U2A' (U2 small nuclear ribonucleoprotein A'), Arabidopsis thaliana

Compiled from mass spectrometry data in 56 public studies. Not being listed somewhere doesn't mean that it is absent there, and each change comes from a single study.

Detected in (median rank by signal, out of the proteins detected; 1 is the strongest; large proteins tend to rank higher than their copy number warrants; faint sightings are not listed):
  embryo | #570 of 1900 (1 study)
  cultured cells | #850 of 3500 (3 studies, 780 to 1500)
  cell suspension culture | #1500 of 4800 (1 study)
  whole plant | #1500 of 4600 (5 studies, 570 to 2500)
  shoot | #1500 of 4400 (3 studies, 1200 to 1800)
  root | #1800 of 5700 (6 studies, 1300 to 4000)
  seedling | #1500 of 3900 (18 studies, middle half 1200 to 1900)
  seed | #2200 of 7800 (1 study)
  rosette | #1500 of 3800 (3 studies, 1300 to 1600)
  leaf | #1400 of 3100 (6 studies, 670 to 1700)
  leaf epidermis (Arabidopsis thaliana with Fusarium graminearum) | #1600 of 3600 (1 study)
  leaf epidermis | #2000 of 3700 (1 study)

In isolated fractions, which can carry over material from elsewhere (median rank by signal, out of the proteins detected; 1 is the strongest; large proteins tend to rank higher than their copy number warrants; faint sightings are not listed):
  inflorescence, nuclei-enriched extract | #340 of 3200 (1 study)
  leaf nuclei, nuclear extract | #320 of 1600 (1 study)
  cell suspension culture, soluble fraction | #870 of 6000 (1 study)
  cultured cells, clathrin-coated vesicles | #690 of 3400 (1 study)
  root, plasma membrane | #990 of 4800 (1 study)
  seed, monosomes | #1200 of 5900 (1 study)

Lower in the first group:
  seeds of Arabidopsis thaliana accession Cvi-0 vs seeds of Arabidopsis thaliana accession Col-0; Cvi-0 vs Col-0, imbibed seeds, monosomal fraction: 1.6× (n=3)
  Arabidopsis thaliana Col-0 plants; carbon starvation vs control with carbon: 4.5× (n=4)
  Arabidopsis thaliana plants; carbon starvation vs control with carbon, in atg5 knockout: 3.3× (n=4)
  Arabidopsis thaliana plants; carbon starvation vs control with carbon, in atg7 knockout: 3× (n=4)
  Arabidopsis thaliana plants; nitrogen starvation vs control with nitrogen, in atg7 knockout: 1.5× (n=4)
  Arabidopsis thaliana plants; carbon starvation vs control with carbon, in atg8 nine-gene mutant: 7.9× (n=4)

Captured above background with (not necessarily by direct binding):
  anti-FLAG pull-downs from flowers of Arabidopsis thaliana; NRPD1-3xFLAG pull-down vs nrpd1-3 mutant without tag: 6.9× (n=3)
  streptavidin pull-downs from biotin-treated 7-day-old Arabidopsis thaliana seedlings; GBPL3-TurboID-3HA pull-down vs wild-type control pull-down: quantified only in GBPL3 bait (n=2)
  formaldehyde-crosslinked seedlings of Arabidopsis thaliana, snRNA pull-downs with biotinylated antisense oligonucleotides; U1 snRNA pull-down vs lacZ control oligonucleotide: quantified only in U1 snRNA (n=3)
  anti-GFP pull-downs from total extracts of 10-day-old Arabidopsis thaliana seedlings; ACINUS-VENUS-TurboID pull-down vs YFP-TurboID control pull-down: 4× (n=3)
  anti-GFP pull-downs from nucleus-enriched extracts of 10-day-old Arabidopsis thaliana seedlings; ACINUS-VENUS-TurboID pull-down vs YFP-TurboID control pull-down: 230× (n=3)
  streptavidin bead pull-downs of nucleoplasmic extracts from aerial parts of 14-day-old Arabidopsis thaliana Col-0 plants; pri-miR159a stem-loop RNA pull-down vs empty beads: 2× (n=4)